# Rattus norvegicus Sodium-coupled neutral amino acid transporter 3 (Slc38a3) [Q9JHZ9]

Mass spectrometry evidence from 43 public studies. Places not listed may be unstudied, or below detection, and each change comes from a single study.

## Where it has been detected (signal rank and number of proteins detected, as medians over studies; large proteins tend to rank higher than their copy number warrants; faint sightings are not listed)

- cerebellar white matter [rank 1000 of 4900 (1 study)]
- brain [rank 890 of 3200 (6 studies, 690 to 2200)]
- nucleus accumbens [rank 1200 of 5900 (2 studies, 670 to 1800)]
- liver [rank 1100 of 2800 (11 studies, middle half 870 to 1700)]
- lateral septum [rank 1400 of 3800 (1 study)]
- cerebellum molecular layer [rank 1800 of 5100 (1 study)]
- INS-1E cells [rank 2500 of 10000 (1 study)]
- spinal cord [rank 2000 of 5500 (4 studies, 1100 to 2600)]
- kidney [rank 1700 of 4000 (4 studies, 1200 to 2600)]
- neocortex [rank 1600 of 3300 (1 study)]
- hippocampus [rank 2000 of 4600 (8 studies, middle half 1700 to 2100)]
- medial amygdala [rank 1900 of 4500 (1 study)]
- cortical neurons [rank 2200 of 4700 (1 study)]
- frontal cortex [rank 2600 of 5800 (2 studies, 2100 to 3000)]
- glomerulus [rank 3000 of 6200 (1 study)]
- kidney tubules [rank 3000 of 5900 (1 study)]
- trigeminal ganglion [rank 2700 of 4800 (1 study)]
- INS-1 cells [rank 2900 of 4600 (1 study)]
- heart [rank 3700 of 6500 (2 studies, 3200 to 4300)]
- neurointermediate lobe of pituitary [rank 4500 of 7400 (2 studies, 4000 to 5000)]

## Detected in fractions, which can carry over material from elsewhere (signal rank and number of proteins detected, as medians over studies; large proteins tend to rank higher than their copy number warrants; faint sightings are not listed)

- INS-1E cells, nucleus [rank 1800 of 9300 (1 study)]
- INS-1E cells, membranes [rank 2100 of 9300 (1 study)]

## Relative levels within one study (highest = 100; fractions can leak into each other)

- brain 100, liver 81, kidney 21
- fractions of INS-1E cells: nucleus 100, membranes 63, whole 53

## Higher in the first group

- ventricular heart tissue of 3-week-old rats; Rbm20 knockout vs wild type: 1.6× (n=8)

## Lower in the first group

- rat primary oligodendrocyte precursor cells differentiated into oligodendrocytes in culture for 72 h after siRNA electroporation; Fbxw7 siRNA knockdown vs non-targeting control siRNA: 1.7× (n=5)

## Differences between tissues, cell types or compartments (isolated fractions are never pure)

- Rattus norvegicus brain; synaptic vesicle fraction vs synaptosome fraction: 9.1× lower (n=3)
- Rattus norvegicus INS-1E cells; nucleus vs total lysate: 1.8× higher (n=3)
- Rattus norvegicus; kidney vs lung: quantified only in kidney (n=8, technical repeats)
- Rattus norvegicus; lung vs kidney: quantified only in kidney (n=4)
- Rattus norvegicus; testis vs liver, both fresh frozen: quantified only in liver frozen (n=4)
- Rattus norvegicus; testis vs kidney: quantified only in kidney (n=4)
- Rattus norvegicus; testis vs liver: quantified only in liver (n=3)